**Mus musculus Wdr74 WD repeat-containing protein 74 [Q8VCG3]**

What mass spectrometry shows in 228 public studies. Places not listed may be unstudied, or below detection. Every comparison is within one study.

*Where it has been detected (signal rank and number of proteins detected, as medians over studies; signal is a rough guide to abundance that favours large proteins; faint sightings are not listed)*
- iKras PDAC cells | rank 460 of 5100 (1 study)
- activated CD4+ T cells | rank 810 of 4600 (2 studies, 760 to 870)
- J774A.1 cells | rank 1000 of 5900 (1 study)
- small cell lung cancer cells | rank 1000 of 5700 (1 study)
- small intestine | rank 1300 of 6900 (1 study)
- kidney medullary cells | rank 1000 of 4200 (1 study)
- E0771 cells | rank 1300 of 6000 (1 study)
- retinal progenitor cells | rank 1200 of 4700 (1 study)
- Ba/F3 cells | rank 1300 of 4900 (3 studies, 1200 to 1500)
- N9 microglia | rank 1500 of 6300 (1 study)
- activated B cells | rank 1700 of 7800 (2 studies, 1500 to 1900)
- splenic red pulp macrophages | rank 1600 of 6400 (1 study)
- NSC-34 cells | rank 1600 of 6300 (1 study)
- LLC cells | rank 1500 of 5500 (1 study)
- embryonic stem cells | rank 1500 of 5000 (23 studies, middle half 1300 to 1900)
- B16-F10 cells | rank 1800 of 7400 (1 study)
- blood progenitor cells | rank 1900 of 8300 (1 study)
- gastruloids | rank 1500 of 5000 (1 study)
- Neuro-2a cells | rank 1800 of 6900 (3 studies, 1800 to 2700)
- pluripotent stem cells | rank 1900 of 7000 (1 study)
- spinal cord macrophages | rank 2100 of 8400 (1 study)
- bone marrow inflammatory monocytes | rank 1900 of 6700 (1 study)
- muscle stem cells | rank 2000 of 6900 (1 study)
- BV-2 cells | rank 1900 of 6200 (3 studies, 1600 to 2700)
- immortalized bone marrow-derived macrophages | rank 1800 of 5100 (3 studies, 1600 to 2400)
- CD8+ T cells | rank 2000 of 6500 (14 studies, middle half 1500 to 2400)
- immortalized macrophages | rank 1800 of 4900 (1 study)
- embryo | rank 1900 of 5700 (1 study)
- spermatogonia | rank 2000 of 5900 (2 studies, 1900 to 2100)
- BMA3.1A7 cells | rank 1900 of 5500 (1 study)
- somites | rank 2300 of 7500 (1 study)
- cytotoxic T cells | rank 2200 of 6600 (5 studies, 1800 to 2500)
- mIMCD-3 cells | rank 1900 of 5100 (2 studies, 1700 to 2100)
- pancreatic epithelial cells | rank 2000 of 5400 (1 study)
- IMG microglial cells | rank 2400 of 7700 (2 studies, 2300 to 2600)
- mammary tumor cells | rank 1500 of 2700 (1 study)
- head | rank 2200 of 5800 (1 study)
- lung adenocarcinoma cells | rank 2100 of 5500 (1 study)
- anterior presomitic mesoderm | rank 2500 of 7500 (1 study)
- MH22a cells | rank 2300 of 6300 (1 study)
- muscle satellite cells | rank 1500 of 2700 (1 study)
- posterior presomitic mesoderm | rank 2500 of 7400 (1 study)
- LM3 cells | rank 2300 of 5800 (1 study)
- lymph node T cells | rank 2500 of 7000 (1 study)
- AML12 cells | rank 2200 of 5600 (2 studies, 1700 to 2800)
- pancreatic cancer organoids | rank 2200 of 5100 (1 study)
- CD4+ T cells | rank 2600 of 7100 (7 studies, 2200 to 3400)
- spermatocytes | rank 2600 of 7000 (1 study)
- MEF cells | rank 2200 of 5100 (1 study)
- neuroblastoma tumor | rank 2900 of 8200 (2 studies, 2700 to 3100)
- morula | rank 2100 of 4300 (2 studies, 1200 to 3000)
- Hepa 1-6 cells | rank 2800 of 7800 (1 study)
- hepatoma cells | rank 3000 of 8600 (1 study)
- NIH-3T3 cells | rank 2500 of 6200 (4 studies, 2200 to 2900)
- γδT17 cells | rank 2500 of 6100 (1 study)
- hematopoietic progenitor cells | rank 2600 of 6600 (1 study)
- Th2 cells | rank 2800 of 7200 (2 studies, 2100 to 3500)
- induced regulatory T cells | rank 2000 of 3800 (1 study)
- T cells | rank 2700 of 6800 (2 studies, 2700 to 2800)
- Paneth cells | rank 2300 of 4600 (1 study)
- ML-1 cells | rank 2900 of 7100 (1 study)
- colon | rank 3200 of 8700 (2 studies, 3000 to 3500)
- T-cell blasts | rank 2200 of 4100 (1 study)
- embryonic fibroblasts | rank 2800 of 6500 (18 studies, middle half 2600 to 3600)
- naive CD8+ T cells | rank 2400 of 4700 (2 studies, 2000 to 2800)
- RAW264.7 cells | rank 2600 of 5300 (3 studies, 2000 to 2800)
- Pfa1 cells | rank 2300 of 4100 (1 study)
- testis | rank 3400 of 8900 (2 studies, 2400 to 4300)
- MutuDC cells | rank 2900 of 6400 (1 study)
- naive CD4+ T cells | rank 2400 of 4500 (1 study)
- B cells | rank 3000 of 6800 (2 studies, 2800 to 3100)
- neural stem cells | rank 2900 of 6000 (2 studies, 1900 to 3800)
- Paneth cells (Mus musculus with Salmonella enterica) | rank 2500 of 4600 (1 study)
- spleen T cells | rank 2200 of 3300 (1 study)
- blastocyst | rank 2500 of 4400 (3 studies, 2000 to 3100)
- spleen B cells | rank 2900 of 5900 (2 studies, 2800 to 3000)
- colon epithelial cells | rank 3000 of 6200 (2 studies, 2200 to 3800)
- CGR8 cells | rank 3000 of 6000 (1 study)
- primary myoblasts | rank 2800 of 5000 (2 studies, 1900 to 3600)
- thymus | rank 3500 of 7900 (2 studies, 2800 to 4200)
- jejunum | rank 3200 of 6700 (2 studies, 1900 to 4500)
- bone marrow pro/pre-B cells | rank 2600 of 4200 (1 study)
- small intestine epithelium | rank 2600 of 4200 (2 studies, 1900 to 3400)
- pancreatic cancer cells | rank 3400 of 7100 (1 study)
- tenocytes | rank 3300 of 6200 (1 study)
- cancer-associated fibroblasts | rank 3100 of 5500 (1 study)
- AML cells | rank 3200 of 5600 (1 study)
- spinal cord neural stem cells | rank 3100 of 5400 (1 study)
- marginal zone B cells | rank 3000 of 4900 (1 study)
- spleen | rank 3900 of 8200 (6 studies, 3300 to 5200)
- splenic marginal zone B cells | rank 3000 of 4900 (1 study)
- Hoxb8 progenitor cells | rank 3000 of 4800 (1 study)
- activated splenocytes | rank 3100 of 5000 (1 study)
- fibroblasts | rank 3500 of 6400 (2 studies, 2200 to 4800)
- bEnd.3 cells | rank 3300 of 5600 (1 study)
- cortical astrocytes | rank 3600 of 6500 (1 study)
- paw skin | rank 3700 of 6900 (2 studies, 2300 to 5100)
- preosteoclasts | rank 3300 of 5600 (1 study)
- CLU177 cells | rank 2900 of 4100 (1 study)
- neocortex | rank 3300 of 5100 (1 study)
- embryo head | rank 3900 of 7400 (1 study)
- microglia | rank 4000 of 7200 (4 studies, 2000 to 5800)
- hepatocytes | rank 4000 of 7100 (2 studies, 3800 to 4200)
- MIN6 cells | rank 4400 of 8300 (1 study)
- glomerulus | rank 4100 of 7400 (2 studies, 3400 to 4900)
- cortical neurons (Mus musculus with West Nile virus) | rank 3400 of 4800 (1 study)
- cardiac outflow tract | rank 3800 of 6200 (1 study)
- intestinal epithelial cells | rank 4200 of 7300 (1 study)
- Th17 cells | rank 3800 of 6000 (1 study)
- C2C12 cells | rank 3900 of 6100 (2 studies, 3400 to 4400)
- peritoneal macrophages | rank 4200 of 6800 (1 study)
- bone marrow-derived macrophages | rank 4700 of 7800 (3 studies, 3700 to 5400)
- round spermatids | rank 4400 of 7000 (1 study)
- podocytes | rank 4600 of 7400 (1 study)
- lung fibroblasts | rank 4600 of 7100 (1 study)
- liver | rank 4700 of 7300 (7 studies, 4100 to 5900)
- primary neurons | rank 5200 of 9200 (1 study)
- ovary | rank 4800 of 7900 (1 study)
- kidney glomerulus | rank 5100 of 8800 (1 study)
- spinal cord stem cell cultures | rank 4800 of 7700 (1 study)
- astrocytes | rank 4600 of 6800 (2 studies, 4200 to 5000)
- lung | rank 5400 of 9100 (2 studies, 5000 to 5800)
- stomach | rank 5200 of 7700 (1 study)
- glomeruli | rank 6000 of 9700 (1 study)
- kidney | rank 6900 of 11000 (1 study)

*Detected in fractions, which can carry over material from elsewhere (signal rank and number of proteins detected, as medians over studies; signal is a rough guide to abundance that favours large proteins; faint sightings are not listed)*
- embryonic stem cells, mitotic chromosomes | rank 270 of 3100 (1 study)
- embryonic stem cells, nucleus | rank 480 of 6700 (1 study)
- pluripotent stem cells, chromatin | rank 600 of 5600 (1 study)
- embryonic stem cells, chromatin | rank 700 of 3500 (5 studies, 120 to 1100)
- early differentiated embryonic stem cells, chromatin | rank 1000 of 4200 (1 study)
- epiblast stem cells, chromatin | rank 1100 of 4000 (1 study)
- bone marrow, membranes | rank 1900 of 8500 (1 study)

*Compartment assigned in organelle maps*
- nucleus, non-chromatin | E14TG2a cells

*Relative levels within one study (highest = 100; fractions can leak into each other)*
- BV-2 cells 100, microglia 36, cultured microglia 5
- paw skin 100, dorsal root ganglion 6

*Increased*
- mouse oocytes and preimplantation embryos; 8-cell embryo vs 4-cell embryo: 2.6× (n=3)
- splenic follicular B cells from mice, sorted and activated in culture with anti-IgM and IL-4 for 24 h; Myc knockout vs control: 3.1× (n=3)
- primary B cells from mouse lymph nodes, activated in culture; LPS + IL-4 stimulation vs naive: 3.7× (n=3)
- primary B cells from mouse lymph nodes; activated vs naive: 2.5× (n=3)
- CD19+ B cells sorted from lymph nodes of adult C57BL/6 mice; LPS and IL-4 (24 h) vs naive: 2.3× (n=3)
- B cells purified from lymph nodes of adult C57BL/6 mice; anti-CD40 + IL-4 (40 h) vs naive: 1.8× (n=3)
- B cells purified from lymph nodes of adult C57BL/6 mice; anti-IgM (40 h) vs naive: 1.7× (n=3)
- B cells purified from lymph nodes of adult C57BL/6 mice; anti-IgM + anti-CD40 (40 h) vs naive: 2.1× (n=3)
- B cells purified from lymph nodes of adult C57BL/6 mice; anti-IgM + anti-CD40 + IL-4 (40 h) vs naive: 2× (n=3)
- B cells purified from lymph nodes of adult C57BL/6 mice; anti-IgM + IL-4 (40 h) vs naive: 1.8× (n=3)
- blastocysts from C57BL/6J female x PWK/PhJ male mice, cultured in vitro from 8-cell embryos vs full-grown oocytes of C57BL/6J female mice; blastocyst vs full-grown oocyte: quantified only in Blastocyst (n=2)
- Ly6C-high CD11b-low monocytes (homeostatic osteoclast precursors) sorted from bone marrow of mice; chronic inflammation vs control, in CD11b-low precursors: 1.5× (n=4)
- primary CD4+ T cells from mice transduced with an empty vector; CD3/CD28 activation for 24 h vs non-stimulated, empty vector: 1.9× (n=4)
- primary CD4+ T cells from mice transduced with an empty vector; CD3/CD28 activation for 48 h vs non-stimulated, empty vector: 2× (n=4)
- CD8+ T cells from wild-type mice; CD3/CD28 stimulation for 48 h vs not stimulated, Foxk1 knockout: 2× (n=4)
- EpCAM+ colonic epithelial cells sorted from distal colon of C57BL/6 mice; wild-type C. rodentium-attached cells (6 dpi) vs uninfected: 1.7× (n=3)
- EpCAM+ colonic epithelial cells sorted from distal colon of C57BL/6 mice; CRM12 C. rodentium-attached cells (6 dpi) vs uninfected: 1.8× (n=3)
- duodenum of adult MCPT5Cre x ST2f/f mast cell ST2 conditional knockout mice; Hpb infection (day 14) vs naive, in mast cell ST2 cKO mice: 2.6× (n=4)
- mouse embryonic fibroblasts and early iPSC colonies during reprogramming with Yamanaka factors; day 3 vs day 0 of reprogramming, wild-type: 1.6× (n=3)
- mouse embryonic fibroblasts and early iPSC colonies during reprogramming with Yamanaka factors; day 3 vs day 0 of reprogramming, CYLD-deficient: 1.7× (n=3)
- mouse embryonic stem cells (E14TG2a) differentiated towards epiblast-like cells; 48 h of epiblast-like cell induction vs untreated: 1.5× (n=4)
- mouse embryonic stem cells (E14TG2a) differentiated towards epiblast-like cells; 72 h of epiblast-like cell induction vs untreated: 1.6× (n=4)
- epiblast-like cells differentiated for 48 h from mouse J1 embryonic stem cells vs naive mouse J1 embryonic stem cells cultured in 2i/LIF; epiblast-like cells (48 h differentiation) vs naive embryonic stem cells, both wild type: 1.5× (n=3)
- intestinal epithelial cells isolated from the colon of mice; wild-type Citrobacter rodentium infection vs uninfected: 1.4× (n=2)
- kidney of male mice; ischemia-reperfusion injury vs sham, both on control diet: 1.6× (n=3)
- Slc33a1 knockout KPK mouse lung cancer cells; Slc33a1 knockout with empty vector vs Slc33a1 cDNA add-back: 1.4× (n=3)
- mouse oocytes and preimplantation embryos; late 2-cell embryo vs late 1-cell embryo: quantified only in late 2-cell (n=3)
- liver of mice; liver-specific Lonp1 knockout vs wild type: 1.7× (n=3)
- naive CD4+ T cells purified from spleens of mice; 24 h activation with anti-CD3/CD28 vs resting, young mice: 2.8× (n=3)
- mouse NIH/3T3 fibroblasts; cycloheximide vs control: 1.6× (n=4)
- sorted male germ cells from mouse testis; round spermatids vs late diplotene spermatocytes: 1.8× (n=3)
- subcutaneous white adipose tissue of male C57BL/6J mice; cold (5 °C) vs thermoneutral (30 °C), 3 weeks: 1.9× (n=5)

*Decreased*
- membrane fraction of bone marrow cells from INR leukemic mice co-cultured with bone marrow endothelial cells; Compound 27 Elovl1 inhibitor (7 days) vs vehicle: 1.9× (n=3)
- CD8 T cells sorted from lymph nodes of P14 TCR-transgenic mice after in vitro peptide stimulation; PD184352 (2 uM) vs no inhibitor, both GP33-stimulated for 24 h: 1.6× (n=3)
- EpCAM+ colonic epithelial cells sorted from distal colon of C57BL/6 mice; C. rodentium-attached vs non-attached cells, wild-type infection at 6 dpi: 1.8× (n=3)
- EpCAM+ colonic epithelial cells sorted from distal colon of C57BL/6 mice; C. rodentium-attached vs non-attached cells, CRM12 infection at 6 dpi: 1.5× (n=3)
- cultured dorsal root ganglion explants of adult wild-type mice; oxaliplatin (50 uM, 48 h) vs vehicle: quantified only in Vehicle (n=4)
- chromatin purified by SPACE from 46C mouse embryonic stem cells; 2i + LIF medium vs serum + LIF medium: 1.9× (n=2)
- mouse CCE embryonic stem cells; Lsd1 knockout vs wild type: 1.5× (n=4)
- mouse EPP2 pancreatic cancer cells with doxycycline-induced Cas9; 50 nM rapamycin (40 h) vs DMSO in Ctu1 knockout cells: 1.6× (n=5)
- mouse EPP2 pancreatic cancer cells with doxycycline-induced Cas9; 50 nM rapamycin (40 h) vs DMSO in Elp3 knockout cells: 1.7× (n=5)
- mouse Hepa1-6 hepatoma cells; 6-AN/Cys@ZIF-8 (24 h) vs untreated: 1.8× (n=4)
- immortalized bone-marrow-derived macrophages from mice; Pam3CSK4 (100 ng/mL, 6 h) vs untreated: 3.6× (n=3)
- immortalized bone-marrow-derived macrophages from mice; Pam3CSK4 priming then transfected Kdo2-lipid A vs untreated: 2.6× (n=3)
- immortalized bone-marrow-derived macrophages from mice; Pam3CSK4 priming then transfected lipid IVa vs untreated: 1.9× (n=3)
- immortalized mouse macrophages (wild type); LPS (6 h) vs untreated: 1.7× (n=3)
- immortalized mouse macrophages with CRISPR MARCKS knockout; LPS (6 h) vs untreated, in MARCKS knockout cells: 2× (n=3)
- mini-gut organoids grown from mouse Lgr5+ intestinal stem cells in Matrigel; differentiated enterocyte-like state (Wnt inhibition with IWP-2) vs crypt-like state (Wnt stimulation with CHIR99021): 2.3× (n=3)
- mini-gut organoids grown in Matrigel from mouse Lgr5+ intestinal stem cells; differentiated (Wnt inhibition, IWP-2) vs crypt-like (Wnt stimulation, CHIR99021): 2.1× (n=3)
- mouse macrophages in culture; Neisseria OMVs (50 µg/mL, 24 h) vs PBS: 2.3× (n=3)
- oocytes isolated from mouse ovaries; postnatal day 5 vs day 2: 8.9× (n=6)
- primary myoblasts isolated from mouse gastrocnemius muscle and expanded in culture; ERK inhibitor (24 h) vs DMSO: 2.7× (n=3)
- sorted male germ cells from mouse testis; early diplotene vs late pachytene spermatocytes: 1.6× (n=3)

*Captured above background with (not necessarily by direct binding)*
- mitotic lysate pellet of metaphase-arrested mouse E14Tg2a embryonic stem cells; flow-sorted mitotic chromosomes vs mitotic lysate pellet: 4.7× (n=3)
- anti-FLAG pull-downs from culture supernatant of mouse SIM-A9 microglial cells with doxycycline-induced HMGB1 expression; p3xFlag-HMGB1 pull-down vs non-tagged HMGB1 control, both LPS-treated: 3.3× (n=3)
- anti-EED pull-downs from mouse trophoblast stem cells; EED pull-down from wild-type vs Eed knockout cells: quantified only in wild type (n=3)

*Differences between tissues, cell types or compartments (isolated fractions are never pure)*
- Mus musculus T-cell blasts; exosomes vs parental cell lysate: 2.7× higher (n=3)